**Chemotaxis protein CheV (VC_2202) in Vibrio cholerae [Q9KQ05]**

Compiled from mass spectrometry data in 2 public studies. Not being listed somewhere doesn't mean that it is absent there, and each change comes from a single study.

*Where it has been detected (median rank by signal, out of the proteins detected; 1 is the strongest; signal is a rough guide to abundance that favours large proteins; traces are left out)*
- cultured cells — #240 of 2200 (1 study)

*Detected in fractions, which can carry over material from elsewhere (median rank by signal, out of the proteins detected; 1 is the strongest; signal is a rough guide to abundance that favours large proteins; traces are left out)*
- cultured cells, membranes — #220 of 1700 (1 study)

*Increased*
- Vibrio cholerae cells | rpoN knockout vs wild type | 1.7× (n=4)
- Vibrio cholerae cells | luxO knockout vs wild type | 1.5× (n=4)

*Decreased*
- Vibrio cholerae cells | luxO and hapR double knockout vs luxO knockout | 2.1× (n=4)